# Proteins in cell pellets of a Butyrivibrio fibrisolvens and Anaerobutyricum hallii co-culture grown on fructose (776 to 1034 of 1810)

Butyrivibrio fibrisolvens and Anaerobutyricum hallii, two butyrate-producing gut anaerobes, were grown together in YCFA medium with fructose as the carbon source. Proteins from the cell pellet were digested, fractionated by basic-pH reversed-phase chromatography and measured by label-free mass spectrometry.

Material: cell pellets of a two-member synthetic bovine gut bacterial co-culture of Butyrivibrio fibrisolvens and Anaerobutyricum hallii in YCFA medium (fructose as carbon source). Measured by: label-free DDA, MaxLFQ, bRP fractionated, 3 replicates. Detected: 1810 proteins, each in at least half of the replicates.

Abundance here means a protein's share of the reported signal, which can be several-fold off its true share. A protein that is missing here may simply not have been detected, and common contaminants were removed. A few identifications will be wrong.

Gene or accession	Name	Organism	Abundance (%)	Seen in
SHH45756.1	MacB-like periplasmic core domain	Butyrivibrio fibrisolvens	0.021	3/3
WP_021907115.1	HPr family phosphocarrier protein		0.021	3/3
SHI13530.1	Helix-turn-helix	Butyrivibrio fibrisolvens	0.021	3/3
SHI97392.1	hypothetical protein SAMN02745229_03921, partial	Butyrivibrio fibrisolvens	0.021	3/3
SHI42133.1	oligopeptide transport system substrate-binding protein	Butyrivibrio fibrisolvens	0.021	3/3
SHI20371.1	GDPmannose 4,6-dehydratase	Butyrivibrio fibrisolvens	0.021	3/3
SHI35566.1	hypothetical protein SAMN02745229_02957	Butyrivibrio fibrisolvens	0.021	3/3
SHH85202.1	fructokinase	Butyrivibrio fibrisolvens	0.021	3/3
SHH88914.1	methylglyoxal synthase	Butyrivibrio fibrisolvens	0.021	3/3
WP_096239596.1	alanine--tRNA ligase	Anaerobutyricum hallii	0.021	3/3
SHI15155.1	DNA ligase (NAD+)	Butyrivibrio fibrisolvens	0.021	3/3
WP_021908005.1	redox-regulated ATPase YchF		0.021	3/3
SHI45981.1	Sugar kinase of the NBD/HSP70 family, may contain an N-terminal HTH domain	Butyrivibrio fibrisolvens	0.021	3/3
WP_096239729.1	2-hydroxyacyl-CoA dehydratase	Anaerobutyricum hallii	0.021	3/3
SHH94044.1	probable phosphoglycerate mutase	Butyrivibrio fibrisolvens	0.021	2/3
SHI21850.1	Endo-1,4-beta-xylanase, GH35 family	Butyrivibrio fibrisolvens	0.021	3/3
WP_096240479.1	phosphoglycerate dehydrogenase		0.021	3/3
SHI22488.1	hypothetical protein SAMN02745229_02192	Butyrivibrio fibrisolvens	0.021	3/3
WP_005350505.1	BMC domain-containing protein		0.021	3/3
SHH88752.1	Cystathionine beta-lyase family protein involved in aluminum resistance	Butyrivibrio fibrisolvens	0.021	3/3
SHI03064.1	Glycosyl transferase family 2	Butyrivibrio fibrisolvens	0.021	3/3
SHH68137.1	DNA-binding transcriptional regulator, Lrp family	Butyrivibrio fibrisolvens	0.021	3/3
SHH92926.1	Methyltransferase domain-containing protein	Butyrivibrio fibrisolvens	0.021	3/3
WP_021907673.1	elongation factor P		0.021	3/3
SHI25540.1	glycine hydroxymethyltransferase	Butyrivibrio fibrisolvens	0.021	3/3
WP_096239855.1	aspartate--tRNA ligase		0.021	3/3
SHI47381.1	carbamoyl-phosphate synthase large subunit	Butyrivibrio fibrisolvens	0.02	3/3
SHI18379.1	simple sugar transport system substrate-binding protein	Butyrivibrio fibrisolvens	0.02	3/3
SHI03517.1	hypothetical protein SAMN02745229_01335	Butyrivibrio fibrisolvens	0.02	3/3
AVO74101.1	butyryl-CoA:acetate CoA-transferase	Megasphaera elsdenii	0.02	2/3
SHI25337.1	2-C-methyl-D-erythritol 2,4-cyclodiphosphate synthase	Butyrivibrio fibrisolvens	0.02	3/3
SHJ05383.1	SCP-2 sterol transfer family protein	Butyrivibrio fibrisolvens	0.02	3/3
WP_096239884.1	adenylosuccinate synthase		0.02	3/3
SHI25453.1	glutamate N-acetyltransferase	Butyrivibrio fibrisolvens	0.02	3/3
SHI90616.1	uridine kinase	Butyrivibrio fibrisolvens	0.02	3/3
SHI23363.1	ribosome-associated protein	Butyrivibrio fibrisolvens	0.02	3/3
SHI15275.1	hypothetical protein SAMN02745229_01689	Butyrivibrio fibrisolvens	0.02	3/3
WP_096238873.1	methionine--tRNA ligase	Anaerobutyricum hallii	0.02	3/3
SHH67574.1	anti-sigma B factor antagonist	Butyrivibrio fibrisolvens	0.02	2/3
SHH41921.1	hypothetical protein SAMN02745229_00397	Butyrivibrio fibrisolvens	0.02	3/3
SHI46663.1	Uncharacterized conserved protein YgiM, contains N-terminal SH3 domain, DUF1202 family	Butyrivibrio fibrisolvens	0.02	3/3
SHI20481.1	excinuclease ABC subunit A	Butyrivibrio fibrisolvens	0.02	3/3
SHI94539.1	amino acid adenylation domain-containing protein	Butyrivibrio fibrisolvens	0.02	3/3
SHI85400.1	Putative negative regulator of RcsB-dependent stress response	Butyrivibrio fibrisolvens	0.02	3/3
SHI97882.1	penicillin-binding protein 1A	Butyrivibrio fibrisolvens	0.02	3/3
SHI62379.1	zinc-ribbon domain-containing protein	Butyrivibrio fibrisolvens	0.02	3/3
SHI47562.1	Cd2+/Zn2+-exporting ATPase	Butyrivibrio fibrisolvens	0.02	3/3
WP_096239402.1	acetate kinase	Anaerobutyricum hallii	0.02	3/3
SHJ10340.1	ATP-binding cassette, subfamily B	Butyrivibrio fibrisolvens	0.02	3/3
WP_096239812.1	FprA family A-type flavoprotein	Anaerobutyricum hallii	0.02	3/3
SHI02979.1	radical SAM additional 4Fe4S-binding SPASM domain-containing protein	Butyrivibrio fibrisolvens	0.02	3/3
WP_096239177.1	diaminopimelate dehydrogenase	Anaerobutyricum hallii	0.02	3/3
SHH52459.1	ATP-binding cassette, subfamily B	Butyrivibrio fibrisolvens	0.019	3/3
SHI69635.1	starch phosphorylase	Butyrivibrio fibrisolvens	0.019	3/3
WP_096240927.1	2-C-methyl-D-erythritol 4-phosphate cytidylyltransferase		0.019	3/3
SHI42343.1	oligopeptide transport system ATP-binding protein	Butyrivibrio fibrisolvens	0.019	3/3
WP_096241603.1	preprotein translocase subunit YajC		0.019	3/3
WP_096239679.1	amino acid ABC transporter ATP-binding protein	Anaerobutyricum hallii	0.019	3/3
SHI72592.1	thioredoxin reductase (NADPH)	Butyrivibrio fibrisolvens	0.019	3/3
WP_096239185.1	ABC transporter substrate-binding protein	Anaerobutyricum hallii	0.019	3/3
SHI23224.1	phosphoribosyl-ATP pyrophosphatase /phosphoribosyl-AMP cyclohydrolase	Butyrivibrio fibrisolvens	0.019	3/3
SHI25432.1	argininosuccinate synthase	Butyrivibrio fibrisolvens	0.019	3/3
SHI82930.1	Glycosyl hydrolases family 43	Butyrivibrio fibrisolvens	0.019	3/3
SHI15689.1	DNA topoisomerase-1	Butyrivibrio fibrisolvens	0.019	3/3
SHI32436.1	ABC-type multidrug transport system, ATPase and permease component	Butyrivibrio fibrisolvens	0.019	3/3
SHI25965.1	hypothetical protein SAMN02745229_02497	Butyrivibrio fibrisolvens	0.019	3/3
SHH41855.1	magnesium transporter	Butyrivibrio fibrisolvens	0.019	3/3
WP_021906723.1	N-acetyl-gamma-glutamyl-phosphate reductase		0.019	3/3
SHH14371.1	phosphopantothenoylcysteine decarboxylase / phosphopantothenate--cysteine ligase	Butyrivibrio fibrisolvens	0.019	3/3
SHH47765.1	fused signal recognition particle receptor	Butyrivibrio fibrisolvens	0.019	3/3
SHI82102.1	ribose transport system ATP-binding protein	Butyrivibrio fibrisolvens	0.019	3/3
SHI38613.1	haloacid dehalogenase-like hydrolase	Butyrivibrio fibrisolvens	0.019	3/3
SHI28314.1	Methyltransferase domain-containing protein	Butyrivibrio fibrisolvens	0.019	3/3
SHI11573.1	dipeptidase D	Butyrivibrio fibrisolvens	0.019	3/3
SHI10877.1	hypothetical protein SAMN02745229_01451	Butyrivibrio fibrisolvens	0.019	3/3
SHI26166.1	hypothetical protein SAMN02745229_02534	Butyrivibrio fibrisolvens	0.019	3/3
SHI71044.1	methylthioribose-1-phosphate isomerase	Butyrivibrio fibrisolvens	0.019	3/3
SHI35931.1	beta-glucosidase	Butyrivibrio fibrisolvens	0.019	3/3
WP_096240715.1	oxaloacetate decarboxylase subunit alpha	Anaerobutyricum hallii	0.019	3/3
SHH12016.1	hypothetical protein SAMN02745229_00279	Butyrivibrio fibrisolvens	0.019	3/3
SHI23010.1	cell division protein ZapA	Butyrivibrio fibrisolvens	0.019	3/3
SHH45174.1	L-ascorbate metabolism protein UlaG, beta-lactamase superfamily	Butyrivibrio fibrisolvens	0.019	3/3
SHH89033.1	3-dehydroquinate synthase	Butyrivibrio fibrisolvens	0.018	3/3
WP_021908236.1	ABC transporter ATP-binding protein		0.018	3/3
SHI21789.1	GDSL-like Lipase/Acylhydrolase family protein	Butyrivibrio fibrisolvens	0.018	3/3
SHJ04735.1	glutamate-5-semialdehyde dehydrogenase	Butyrivibrio fibrisolvens	0.018	3/3
SHI77702.1	zinc-ribbon domain-containing protein	Butyrivibrio fibrisolvens	0.018	3/3
WP_096241138.1	F0F1 ATP synthase subunit beta	Anaerobutyricum hallii	0.018	3/3
WP_021906964.1	ribose 5-phosphate isomerase B		0.018	2/3
SHH41264.1	DNA-binding response regulator, LytR/AlgR family	Butyrivibrio fibrisolvens	0.018	3/3
SHI03892.1	dTDP-4-amino-4,6-dideoxygalactose transaminase	Butyrivibrio fibrisolvens	0.018	3/3
SHI26302.1	hypothetical protein SAMN02745229_02553	Butyrivibrio fibrisolvens	0.018	3/3
WP_021908150.1	glycerol dehydrogenase		0.018	2/3
SHI24512.1	phenylalanyl-tRNA synthetase, alpha subunit	Butyrivibrio fibrisolvens	0.018	3/3
SHH55648.1	beta-glucosidase	Butyrivibrio fibrisolvens	0.018	3/3
SHI31401.1	UDP-glucuronate 4-epimerase	Butyrivibrio fibrisolvens	0.018	3/3
SHI45658.1	TIGR01440 family protein	Butyrivibrio fibrisolvens	0.018	2/3
SHH42285.1	Uncharacterized conserved protein, DUF1015 family	Butyrivibrio fibrisolvens	0.018	3/3
WP_096241298.1	hypothetical protein	Anaerobutyricum hallii	0.018	3/3
SHH82384.1	cyclase	Butyrivibrio fibrisolvens	0.018	3/3
SHH94402.1	carbamoyl-phosphate synthase large subunit	Butyrivibrio fibrisolvens	0.018	3/3
WP_021906210.1	porphobilinogen synthase		0.018	3/3
SHH44155.1	Radical SAM superfamily enzyme, MoaA/NifB/PqqE/SkfB family	Butyrivibrio fibrisolvens	0.018	3/3
SHH85878.1	Beta-xylosidase	Butyrivibrio fibrisolvens	0.018	3/3
SHI18369.1	simple sugar transport system ATP-binding protein	Butyrivibrio fibrisolvens	0.018	3/3
SHI55519.1	Ig-like domain (group 3)	Butyrivibrio fibrisolvens	0.018	3/3
SHH90525.1	Polysaccharide deacetylase	Butyrivibrio fibrisolvens	0.018	3/3
SHI23138.1	DNA gyrase subunit A	Butyrivibrio fibrisolvens	0.018	3/3
SHI25876.1	SCP-2 sterol transfer family protein	Butyrivibrio fibrisolvens	0.018	3/3
SHI03554.1	UDP-4-amino-4-deoxy-L-arabinose formyltransferase / UDP-glucuronic acid dehydrogenase (UDP-4-keto-hexauronic acid decarboxylating)	Butyrivibrio fibrisolvens	0.018	3/3
SHI40354.1	Trp operon repressor family	Butyrivibrio fibrisolvens	0.018	3/3
SHI20620.1	ribonuclease J	Butyrivibrio fibrisolvens	0.018	3/3
SHI18610.1	methyl-accepting chemotaxis protein	Butyrivibrio fibrisolvens	0.018	3/3
SHI26160.1	beta-galactosidase	Butyrivibrio fibrisolvens	0.018	3/3
SHH67518.1	endoglucanase	Butyrivibrio fibrisolvens	0.018	3/3
SHI49544.1	acetyl-CoA carboxylase carboxyl transferase subunit beta	Butyrivibrio fibrisolvens	0.018	3/3
SHI04511.1	dCMP deaminase	Butyrivibrio fibrisolvens	0.018	3/3
WP_096238997.1	transcription elongation factor GreA		0.017	3/3
SHH93109.1	hypothetical protein SAMN02745229_01207	Butyrivibrio fibrisolvens	0.017	3/3
SHI31646.1	UDP-4-amino-4,6-dideoxy-N-acetyl-beta-L-altrosamine transaminase	Butyrivibrio fibrisolvens	0.017	3/3
WP_096239070.1	PTS transporter subunit EIIA	Anaerobutyricum hallii	0.017	3/3
WP_096240864.1	hydratase	Anaerobutyricum hallii	0.017	3/3
SHH14251.1	hypothetical protein SAMN02745229_00341	Butyrivibrio fibrisolvens	0.017	3/3
SHI15396.1	flagellar biosynthesis protein FlhF	Butyrivibrio fibrisolvens	0.017	3/3
SHH85041.1	LacI family transcriptional regulator	Butyrivibrio fibrisolvens	0.017	3/3
SHI93783.1	multiple sugar transport system permease protein	Butyrivibrio fibrisolvens	0.017	3/3
SHJ04655.1	Transglutaminase-like superfamily protein	Butyrivibrio fibrisolvens	0.017	3/3
WP_021908014.1	peptide deformylase	Anaerobutyricum hallii	0.017	3/3
SHI03775.1	carbamoyl-phosphate synthase large subunit	Butyrivibrio fibrisolvens	0.017	3/3
SHI17354.1	flagellin	Butyrivibrio fibrisolvens	0.017	3/3
SHJ01426.1	polar amino acid transport system ATP-binding protein	Butyrivibrio fibrisolvens	0.017	3/3
SHI24356.1	isocitrate dehydrogenase (NADP)	Butyrivibrio fibrisolvens	0.017	3/3
SHI59465.1	Uncharacterized conserved protein YloU, alkaline shock protein (Asp23) family	Butyrivibrio fibrisolvens	0.017	3/3
WP_021907262.1	dihydroxy-acid dehydratase		0.017	3/3
SHH42638.1	DNA polymerase I	Butyrivibrio fibrisolvens	0.017	3/3
WP_021906679.1	carbamate kinase		0.017	3/3
WP_096239890.1	electron transport complex subunit RsxC	Anaerobutyricum hallii	0.017	3/3
WP_013064454.1	OmpA family protein	Prevotella ruminicola	0.017	3/3
WP_096239064.1	hypothetical protein	Anaerobutyricum hallii	0.017	3/3
WP_021907206.1	ribonuclease Y		0.017	3/3
WP_096240951.1	valine--tRNA ligase	Anaerobutyricum hallii	0.017	3/3
SHI40578.1	Polysaccharide pyruvyl transferase family protein WcaK	Butyrivibrio fibrisolvens	0.017	3/3
SHH42471.1	pseudouridine kinase	Butyrivibrio fibrisolvens	0.017	3/3
WP_021908165.1	aspartate kinase		0.017	3/3
SHI32951.1	Glycosyltransferase involved in cell wall bisynthesis	Butyrivibrio fibrisolvens	0.017	3/3
SHH58004.1	L-serine dehydratase	Butyrivibrio fibrisolvens	0.017	2/3
SHI77806.1	5-methyltetrahydrofolate--homocysteine methyltransferase	Butyrivibrio fibrisolvens	0.017	3/3
SHH43026.1	nicotinate phosphoribosyltransferase	Butyrivibrio fibrisolvens	0.017	3/3
WP_021908167.1	translation initiation factor IF-3		0.016	3/3
SHI25559.1	23S rRNA (uracil1939-C5)-methyltransferase	Butyrivibrio fibrisolvens	0.016	3/3
WP_096240996.1	glutamine-hydrolyzing GMP synthase	Anaerobutyricum hallii	0.016	3/3
WP_013063865.1	type I glyceraldehyde-3-phosphate dehydrogenase		0.016	3/3
SHI18440.1	Enterochelin esterase	Butyrivibrio fibrisolvens	0.016	3/3
WP_022170698.1	ribose-phosphate pyrophosphokinase	Anaerobutyricum hallii	0.016	3/3
WP_096240489.1	glutamine--tRNA ligase/YqeY domain fusion protein	Anaerobutyricum hallii	0.016	3/3
SHJ02510.1	zinc-ribbon domain-containing protein	Butyrivibrio fibrisolvens	0.016	3/3
SHH89281.1	putative multiple sugar transport system permease protein	Butyrivibrio fibrisolvens	0.016	3/3
SHI76280.1	beta-glucosidase	Butyrivibrio fibrisolvens	0.016	3/3
WP_021907261.1	3-isopropylmalate dehydrogenase		0.016	3/3
SHH03162.1	chorismate synthase	Butyrivibrio fibrisolvens	0.016	3/3
SHH43156.1	Cobalamin synthesis protein cobW C-terminal domain-containing protein	Butyrivibrio fibrisolvens	0.016	3/3
SHI36343.1	RNA methyltransferase, TrmH family	Butyrivibrio fibrisolvens	0.016	3/3
SHI62044.1	Protein N-acetyltransferase, RimJ/RimL family	Butyrivibrio fibrisolvens	0.016	3/3
SHI11147.1	hypothetical protein SAMN02745229_01469	Butyrivibrio fibrisolvens	0.016	3/3
WP_096238927.1	sn-glycerol-1-phosphate dehydrogenase		0.016	3/3
SHI39901.1	trk system potassium uptake protein TrkA	Butyrivibrio fibrisolvens	0.016	3/3
SHI28057.1	Macrophage migration inhibitory factor (MIF)	Butyrivibrio fibrisolvens	0.016	3/3
SHI93876.1	endoglucanase	Butyrivibrio fibrisolvens	0.016	3/3
SHI90369.1	serine/threonine protein kinase	Butyrivibrio fibrisolvens	0.016	3/3
SHJ06167.1	hypothetical protein SAMN02745229_04046	Butyrivibrio fibrisolvens	0.016	3/3
SHI69501.1	SCP-2 sterol transfer family protein	Butyrivibrio fibrisolvens	0.016	3/3
WP_096239214.1	shikimate dehydrogenase	Anaerobutyricum hallii	0.016	2/3
SHI03142.1	Radical SAM superfamily enzyme YgiQ, UPF0313 family	Butyrivibrio fibrisolvens	0.016	3/3
SHH89231.1	Sugar kinase of the NBD/HSP70 family, may contain an N-terminal HTH domain	Butyrivibrio fibrisolvens	0.016	3/3
WP_096240751.1	rod shape-determining protein		0.016	3/3
SHI18556.1	Beta-lactamase superfamily domain-containing protein	Butyrivibrio fibrisolvens	0.016	3/3
SHI27749.1	reactive intermediate/imine deaminase	Butyrivibrio fibrisolvens	0.016	3/3
SHI80781.1	MoxR-like ATPase	Butyrivibrio fibrisolvens	0.016	3/3
WP_021908178.1	(d)CMP kinase		0.015	3/3
SHH48393.1	ribosome biogenesis GTPase A	Butyrivibrio fibrisolvens	0.015	3/3
SHH02883.1	acetolactate synthase, large subunit	Butyrivibrio fibrisolvens	0.015	3/3
SHI92164.1	diaminopimelate epimerase	Butyrivibrio fibrisolvens	0.015	3/3
SHH67973.1	DNA-binding response regulator, OmpR family, contains REC and winged-helix (wHTH) domain	Butyrivibrio fibrisolvens	0.015	3/3
SHI46573.1	phosphoribosylglycinamide formyltransferase-1	Butyrivibrio fibrisolvens	0.015	3/3
WP_096238867.1	formate--tetrahydrofolate ligase		0.015	3/3
CS4B02G069300.1			0.015	3/3
SHI11301.1	adenylosuccinate lyase	Butyrivibrio fibrisolvens	0.015	3/3
SHH94460.1	pyridoxine kinase	Butyrivibrio fibrisolvens	0.015	3/3
SHI99331.1	capsular exopolysaccharide family	Butyrivibrio fibrisolvens	0.015	3/3
SHI95531.1	Ca-activated chloride channel family protein	Butyrivibrio fibrisolvens	0.015	3/3
SHI17719.1	histidinol-phosphate aminotransferase	Butyrivibrio fibrisolvens	0.015	3/3
SHI80624.1	Methyl-accepting chemotaxis protein	Butyrivibrio fibrisolvens	0.015	3/3
WP_005347560.1	FAD-dependent oxidoreductase		0.015	3/3
SHI58092.1	diguanylate cyclase (GGDEF) domain-containing protein	Butyrivibrio fibrisolvens	0.015	2/3
AVO74426.1	30S ribosomal protein S19	Megasphaera elsdenii	0.015	3/3
SHI24413.1	3-phosphoshikimate 1-carboxyvinyltransferase	Butyrivibrio fibrisolvens	0.015	3/3
SHI18649.1	hypothetical protein SAMN02745229_01955	Butyrivibrio fibrisolvens	0.015	3/3
WP_021906689.1	phenylalanine--tRNA ligase subunit alpha		0.015	3/3
SHI23039.1	peptidoglycan glycosyltransferase	Butyrivibrio fibrisolvens	0.015	3/3
SHI23198.1	ATP phosphoribosyltransferase regulatory subunit	Butyrivibrio fibrisolvens	0.015	3/3
SHI28895.1	type III pantothenate kinase	Butyrivibrio fibrisolvens	0.015	3/3
SHI52765.1	CubicO group peptidase, beta-lactamase class C family	Butyrivibrio fibrisolvens	0.015	3/3
SHH88580.1	glycogen operon protein	Butyrivibrio fibrisolvens	0.015	3/3
SHI27824.1	Protein of unknown function	Butyrivibrio fibrisolvens	0.015	2/3
SHI15672.1	transcriptional pleiotropic repressor	Butyrivibrio fibrisolvens	0.015	3/3
SHI20696.1	thiamine biosynthesis protein ThiI	Butyrivibrio fibrisolvens	0.015	3/3
SHI20055.1	UDP-N-acetylmuramoyl-tripeptide--D-alanyl-D-alanine ligase	Butyrivibrio fibrisolvens	0.015	3/3
SHH92857.1	hypothetical protein SAMN02745229_01197	Butyrivibrio fibrisolvens	0.015	3/3
SHI25052.1	Acetyltransferase (GNAT) domain-containing protein	Butyrivibrio fibrisolvens	0.015	3/3
WP_096239338.1	phosphoglucosamine mutase		0.015	3/3
SHH12792.1	oligopeptide transport system permease protein	Butyrivibrio fibrisolvens	0.015	3/3
WP_096238863.1	glutamate--tRNA ligase	Anaerobutyricum hallii	0.015	3/3
SHI27727.1	diguanylate cyclase (GGDEF) domain-containing protein	Butyrivibrio fibrisolvens	0.015	3/3
SHH70451.1	L-ribulose-5-phosphate 4-epimerase	Butyrivibrio fibrisolvens	0.015	3/3
WP_013063408.1	lipoprotein	Prevotella ruminicola	0.015	3/3
WP_096240432.1	argininosuccinate synthase		0.015	3/3
SHI18432.1	ATPase components of ABC transporters with duplicated ATPase domains	Butyrivibrio fibrisolvens	0.015	2/3
SHI15326.1	chemotaxis protein CheD	Butyrivibrio fibrisolvens	0.015	3/3
SHI13938.1	Uncharacterized protein YxjI	Butyrivibrio fibrisolvens	0.015	3/3
SHI84818.1	electron transport complex protein RnfG	Butyrivibrio fibrisolvens	0.015	3/3
SHI24196.1	alanine racemase	Butyrivibrio fibrisolvens	0.015	3/3
SHJ04078.1	hypothetical protein SAMN02745229_04015	Butyrivibrio fibrisolvens	0.015	3/3
SHH48654.1	L-threonine aldolase	Butyrivibrio fibrisolvens	0.015	2/3
SHI49907.1	8-oxo-dGTP pyrophosphatase MutT, NUDIX family	Butyrivibrio fibrisolvens	0.015	3/3
SHH41431.1	hypothetical protein SAMN02745229_00382	Butyrivibrio fibrisolvens	0.015	3/3
SHI56684.1	chromosome partitioning protein, ParB family	Butyrivibrio fibrisolvens	0.015	3/3
SHH46020.1	homocysteine S-methyltransferase	Butyrivibrio fibrisolvens	0.015	3/3
SHI50159.1	tRNA (guanine-N7-)-methyltransferase	Butyrivibrio fibrisolvens	0.015	3/3
SHH94243.1	Predicted component of the ribosome quality control (RQC) complex, YloA/Tae2 family, contains fibronectin-binding (FbpA) and DUF814 domains	Butyrivibrio fibrisolvens	0.015	3/3
SHH57962.1	Galactose mutarotase	Butyrivibrio fibrisolvens	0.015	3/3
WP_096239503.1	molybdopterin-dependent oxidoreductase	Anaerobutyricum hallii	0.015	2/3
SHH42400.1	Acyl-CoA synthetase (AMP-forming)/AMP-acid ligase II	Butyrivibrio fibrisolvens	0.015	3/3
SHH41988.1	hypothetical protein SAMN02745229_00399	Butyrivibrio fibrisolvens	0.014	3/3
SHI11750.1	hypothetical protein SAMN02745229_01520	Butyrivibrio fibrisolvens	0.014	3/3
SHH04764.1	iron (metal) dependent repressor, DtxR family	Butyrivibrio fibrisolvens	0.014	3/3
SHI42067.1	23S rRNA (cytosine1962-C5)-methyltransferase	Butyrivibrio fibrisolvens	0.014	3/3
WP_096239400.1	3-isopropylmalate dehydratase large subunit	Anaerobutyricum hallii	0.014	3/3
SHH83003.1	Cysteine-rich secretory protein family protein	Butyrivibrio fibrisolvens	0.014	3/3
WP_096239360.1	alpha-hydroxy-acid oxidizing protein		0.014	3/3
SHI23145.1	16S rRNA (guanine966-N2)-methyltransferase	Butyrivibrio fibrisolvens	0.014	2/3
SHI94798.1	UTP-glucose-1-phosphate uridylyltransferase	Butyrivibrio fibrisolvens	0.014	3/3
SHI26907.1	preprotein translocase subunit SecE	Butyrivibrio fibrisolvens	0.014	3/3
SHI29737.1	alpha-L-fucosidase	Butyrivibrio fibrisolvens	0.014	3/3
WP_096239446.1	3-oxoacyl-[acyl-carrier-protein] reductase		0.014	3/3
SHH88205.1	dUTP pyrophosphatase	Butyrivibrio fibrisolvens	0.014	3/3
SHI21763.1	enolase	Butyrivibrio fibrisolvens	0.014	3/3
SHI20810.1	hypothetical protein SAMN02745229_02092	Butyrivibrio fibrisolvens	0.014	3/3
SHI28472.1	Glycerophosphoryl diester phosphodiesterase	Butyrivibrio fibrisolvens	0.014	3/3
SHI13586.1	DNA helicase-2 / ATP-dependent DNA helicase PcrA	Butyrivibrio fibrisolvens	0.014	3/3
SHI15803.1	hypothetical protein SAMN02745229_01746	Butyrivibrio fibrisolvens	0.014	3/3
WP_096239314.1	CTP synthase		0.014	3/3
SHI92127.1	molecular chaperone Hsp33	Butyrivibrio fibrisolvens	0.014	3/3
SHI27323.1	protein of unknown function	Butyrivibrio fibrisolvens	0.014	3/3
WP_021907924.1	RnfABCDGE type electron transport complex subunit B		0.014	3/3
SHH69073.1	putative multiple sugar transport system permease protein	Butyrivibrio fibrisolvens	0.014	3/3
SHI28655.1	GDSL-like Lipase/Acylhydrolase family protein	Butyrivibrio fibrisolvens	0.014	3/3
SHH02590.1	SPFH domain / Band 7 family protein	Butyrivibrio fibrisolvens	0.014	3/3
SHH53662.1	3-dehydroquinate dehydratase	Butyrivibrio fibrisolvens	0.014	2/3
WP_096239677.1	transporter substrate-binding domain-containing protein	Anaerobutyricum hallii	0.014	3/3